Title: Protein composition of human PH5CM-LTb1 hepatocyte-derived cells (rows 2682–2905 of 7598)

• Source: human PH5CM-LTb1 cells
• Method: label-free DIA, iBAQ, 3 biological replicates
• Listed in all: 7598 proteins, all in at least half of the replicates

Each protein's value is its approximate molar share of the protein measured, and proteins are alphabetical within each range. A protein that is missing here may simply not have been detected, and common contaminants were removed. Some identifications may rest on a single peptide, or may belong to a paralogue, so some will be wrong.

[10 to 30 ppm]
• AACS, Acetoacetyl-CoA synthetase
• ABHD10, Palmitoyl-protein thioesterase ABHD10, mitochondrial
• ABI1, Abl interactor 1
• ABR, Active breakpoint cluster region-related protein
• ABT1, Activator of basal transcription 1
• ACBD6, Acyl-CoA-binding domain-containing protein 6
• ADD3, Gamma-adducin
• AHCTF1, Protein ELYS
• AKAP17A, A-kinase anchor protein 17A
• AKAP8, A-kinase anchor protein 8
• AKAP8L, A-kinase anchor protein 8-like
• ALDH16A1, Aldehyde dehydrogenase family 16 member A1
• ALDH1B1, Aldehyde dehydrogenase X, mitochondrial
• ALG5, Dolichyl-phosphate beta-glucosyltransferase
• ANKHD1, Ankyrin repeat and KH domain-containing protein 1
• ANXA8, Annexin A8
• AQR, RNA helicase aquarius
• ARFIP2, Arfaptin-2
• ARHGEF18, Rho guanine nucleotide exchange factor 18
• ARL6IP4, ADP-ribosylation factor-like protein 6-interacting protein 4
• ARMCX3, Armadillo repeat-containing X-linked protein 3
• ARRB2, Beta-arrestin-2
• BABAM2, BRISC and BRCA1-A complex member 2
• BCAM, Basal cell adhesion molecule
• BICD2, Protein bicaudal D homolog 2
• BLOC1S3, Biogenesis of lysosome-related organelles complex 1 subunit 3
• BRI3BP, BRI3-binding protein
• BUB1B, Mitotic checkpoint serine/threonine-protein kinase BUB1 beta
• C11orf68, UPF0696 protein C11orf68
• C2orf49, Ashwin
• C3, Complement C3
• CC2D1B, Coiled-coil and C2 domain-containing protein 1B
• CD44, CD44 antigen
• CDC27, Cell division cycle protein 27 homolog
• CDKAL1, Threonylcarbamoyladenosine tRNA methylthiotransferase
• CEBPE, CCAAT/enhancer-binding protein epsilon
• CEP170, Centrosomal protein of 170 kDa
• CHMP6, Charged multivesicular body protein 6
• CHMP7, Charged multivesicular body protein 7
• CLPP, ATP-dependent Clp protease proteolytic subunit, mitochondrial
• CMSS1, Protein CMSS1
• CNOT9, CCR4-NOT transcription complex subunit 9
• COMMD9, COMM domain-containing protein 9
• COX17, Cytochrome c oxidase copper chaperone
• CPA4, Carboxypeptidase A4
• CPSF1, Cleavage and polyadenylation specificity factor subunit 1
• CPT1A, Carnitine O-palmitoyltransferase 1, liver isoform
• CWC27, Spliceosome-associated protein CWC27 homolog
• CXADR, Coxsackievirus and adenovirus receptor
• DCAF16, DDB1- and CUL4-associated factor 16
• DLG1, Disks large homolog 1
• DOCK9, Dedicator of cytokinesis protein 9
• DPF2, Zinc finger protein ubi-d4
• DYNLL2, Dynein light chain 2, cytoplasmic
• DYNLT1, Dynein light chain Tctex-type 1
• ECSIT, Evolutionarily conserved signaling intermediate in Toll pathway, mitochondrial
• EEA1, Early endosome antigen 1
• EIF2B4, Translation initiation factor eIF2B subunit delta
• EIF2S3B, Eukaryotic translation initiation factor 2 subunit 3B
• EPN1, Epsin-1
• ERGIC3, Endoplasmic reticulum-Golgi intermediate compartment protein 3
• EXOC7, Exocyst complex component 7
• FAH, Fumarylacetoacetase
• FAM98A, Protein FAM98A
• FHL3, Four and a half LIM domains protein 3
• FLOT2, Flotillin-2
• FMR1, Fragile X messenger ribonucleoprotein 1
• FUNDC2, FUN14 domain-containing protein 2
• GAMT, Guanidinoacetate N-methyltransferase
• GLG1, Golgi apparatus protein 1
• GMPR2, GMP reductase 2
• GOLT1B, Vesicle transport protein GOT1B
• GPALPP1, GPALPP motifs-containing protein 1
• GPN1, GPN-loop GTPase 1
• GTF3C4, General transcription factor 3C polypeptide 4
• GUK1, Guanylate kinase
• HARS2, Histidine--tRNA ligase, mitochondrial
• HDAC2, Histone deacetylase 2
• HDHD5, Haloacid dehalogenase-like hydrolase domain-containing 5
• HEXA, Beta-hexosaminidase subunit alpha
• HRAS, GTPase HRas
• HS2ST1, Heparan sulfate 2-O-sulfotransferase 1
• HSP90AB2P, Putative heat shock protein HSP 90-beta 2
• HSP90AB4P, Putative heat shock protein HSP 90-beta 4
• IBA57, Iron-sulfur cluster assembly factor IBA57, mitochondrial
• IKBKG, NF-kappa-B essential modulator
• INCENP, Inner centromere protein
• JUP, Junction plakoglobin
• KDM1A, Lysine-specific histone demethylase 1A
• KEAP1, Kelch-like ECH-associated protein 1
• KIAA1143, Uncharacterized protein KIAA1143
• KNSTRN, Small kinetochore-associated protein
• LACTB, Serine beta-lactamase-like protein LACTB, mitochondrial
• LIG3, DNA ligase 3
• MAP1S, Microtubule-associated protein 1S
• MAP4K4, Mitogen-activated protein kinase kinase kinase kinase 4
• MAPKAPK2, MAP kinase-activated protein kinase 2
• MARCKSL1, MARCKS-related protein
• MAT1A, S-adenosylmethionine synthase isoform type-1
• MBNL2, Muscleblind-like protein 2
• MCU, Calcium uniporter protein, mitochondrial
• ME1, NADP-dependent malic enzyme
• MED20, Mediator of RNA polymerase II transcription subunit 20
• MEMO1, Protein MEMO1
• METTL14, N(6)-adenosine-methyltransferase non-catalytic subunit METTL14
• MGAT1, Alpha-1,3-mannosyl-glycoprotein 2-beta-N-acetylglucosaminyltransferase
• MICOS10, MICOS complex subunit MIC10
• MLF2, Myeloid leukemia factor 2
• MRPS10, Small ribosomal subunit protein uS10m
• MRPS11, Small ribosomal subunit protein uS11m
• MTERF3, Transcription termination factor 3, mitochondrial
• MTHFS, 5-formyltetrahydrofolate cyclo-ligase
• NAA25, N-alpha-acetyltransferase 25, NatB auxiliary subunit
• NDC1, Nucleoporin NDC1
• NDUFAF4, NADH dehydrogenase [ubiquinone] 1 alpha subcomplex assembly factor 4
• NDUFB6, NADH dehydrogenase [ubiquinone] 1 beta subcomplex subunit 6
• NDUFB8, NADH dehydrogenase [ubiquinone] 1 beta subcomplex subunit 8, mitochondrial
• NDUFS2, NADH dehydrogenase [ubiquinone] iron-sulfur protein 2, mitochondrial
• NECTIN2, Nectin-2
• NELFCD, Negative elongation factor C/D
• NIPA1, Magnesium transporter NIPA1
• NIPSNAP2, Protein NipSnap homolog 2
• NOL10, Nucleolar protein 10
• NOP14, Nucleolar protein 14
• NUF2, Kinetochore protein Nuf2
• NUP85, Nuclear pore complex protein Nup85
• OCIAD2, OCIA domain-containing protein 2
• OSBP, Oxysterol-binding protein 1
• OSBPL9, Oxysterol-binding protein-related protein 9
• OTUD6B, Deubiquitinase OTUD6B
• P3H2, Prolyl 3-hydroxylase 2
• PAM16, Mitochondrial import inner membrane translocase subunit TIM16
• PCYT1A, Choline-phosphate cytidylyltransferase A
• PDCD2L, Programmed cell death protein 2-like
• PDCD4, Programmed cell death protein 4
• PDHX, Pyruvate dehydrogenase protein X component, mitochondrial
• PEX14, Peroxisomal membrane protein PEX14
• PHLDB2, Pleckstrin homology-like domain family B member 2
• PIN4, Peptidyl-prolyl cis-trans isomerase NIMA-interacting 4
• PKP2, Plakophilin-2
• POGLUT1, Protein O-glucosyltransferase 1
• POLE4, DNA polymerase epsilon subunit 4
• POLR2I, DNA-directed RNA polymerase II subunit RPB9
• POTEKP, Putative beta-actin-like protein 3
• POU2F1, POU domain, class 2, transcription factor 1
• PPM1A, Protein phosphatase 1A
• PPP3CB, Serine/threonine-protein phosphatase 2B catalytic subunit beta isoform
• PPP4R1, Serine/threonine-protein phosphatase 4 regulatory subunit 1
• PPP6R3, Serine/threonine-protein phosphatase 6 regulatory subunit 3
• PRIM1, DNA primase small subunit
• PRPSAP2, Phosphoribosyl pyrophosphate synthase-associated protein 2
• PRRC2A, Protein PRRC2A
• PSMB10, Proteasome subunit beta type-10
• PTP4A1, Protein tyrosine phosphatase type IVA 1
• PTRHD1, Putative peptidyl-tRNA hydrolase PTRHD1
• PWP2, Periodic tryptophan protein 2 homolog
• Q6ZSR9, Uncharacterized protein FLJ45252
• QSOX1, Sulfhydryl oxidase 1
• RAB11FIP1, Rab11 family-interacting protein 1
• RAB4A, Ras-related protein Rab-4A
• RAI14, Ankycorbin
• RBM15, RNA-binding protein 15
• RBM27, RNA-binding protein 27
• RBM38, RNA-binding protein 38
• RBM42, RNA-binding protein 42
• RBM7, RNA-binding protein 7
• RFWD3, E3 ubiquitin-protein ligase RFWD3
• RGPD8, RANBP2-like and GRIP domain-containing protein 8
• RNF114, E3 ubiquitin-protein ligase RNF114
• ROCK2, Rho-associated protein kinase 2
• SACM1L, Phosphatidylinositol-3-phosphatase SAC1
• SDC4, Syndecan-4
• SEC16A, Protein transport protein Sec16A
• SEC24A, Protein transport protein Sec24A
• SERPINB8, Serpin B8
• SGPL1, Sphingosine-1-phosphate lyase 1
• SHC1, SHC-transforming protein 1
• SHCBP1, SHC SH2 domain-binding protein 1
• SHMT1, Serine hydroxymethyltransferase, cytosolic
• SLC16A3, Monocarboxylate transporter 4
• SLC25A12, Electrogenic aspartate/glutamate antiporter SLC25A12, mitochondrial
• SLC39A14, Metal cation symporter ZIP14
• SLC4A1AP, Kanadaptin
• SMARCC1, SWI/SNF complex subunit SMARCC1
• SMTN, Smoothelin
• SPARC, SPARC
• SPC25, Kinetochore protein Spc25
• SPIN1, Spindlin-1
• SRC, Proto-oncogene tyrosine-protein kinase Src
• SRFBP1, Serum response factor-binding protein 1
• SRPK1, SRSF protein kinase 1
• SRRM1, Serine/arginine repetitive matrix protein 1
• STAG2, Cohesin subunit SA-2
• STAM, Signal transducing adapter molecule 1
• STIM1, Stromal interaction molecule 1
• STRN, Striatin
• STX12, Syntaxin-12
• SUPV3L1, ATP-dependent RNA helicase SUPV3L1, mitochondrial
• SVIL, Supervillin
• SYNJ2BP, Synaptojanin-2-binding protein
• TACC3, Transforming acidic coiled-coil-containing protein 3
• TAF9, Transcription initiation factor TFIID subunit 9
• TAGLN3, Transgelin-3
• TBC1D13, TBC1 domain family member 13
• TBCC, Tubulin-specific chaperone C
• TGFB1, Transforming growth factor beta-1 proprotein
• TMEM70, Transmembrane protein 70, mitochondrial
• TOE1, Target of EGR1 protein 1
• TOX4, TOX high mobility group box family member 4
• TRAPPC4, Trafficking protein particle complex subunit 4
• TSEN34, tRNA-splicing endonuclease subunit Sen34
• TSPO, Translocator protein
• TTC9C, Tetratricopeptide repeat protein 9C
• UBA3, NEDD8-activating enzyme E1 catalytic subunit
• UBR4, E3 ubiquitin-protein ligase UBR4
• UBTD1, Ubiquitin domain-containing protein 1
• UQCRQ, Cytochrome b-c1 complex subunit 8
• UTP25, U3 small nucleolar RNA-associated protein 25 homolog
• VPS25, Vacuolar protein-sorting-associated protein 25
• WDR36, WD repeat-containing protein 36
• WDR55, WD repeat-containing protein 55
• WRNIP1, ATPase WRNIP1
• YME1L1, ATP-dependent zinc metalloprotease YME1L1
• ZWINT, Outer kinetochore KNL1 complex subunit ZWINT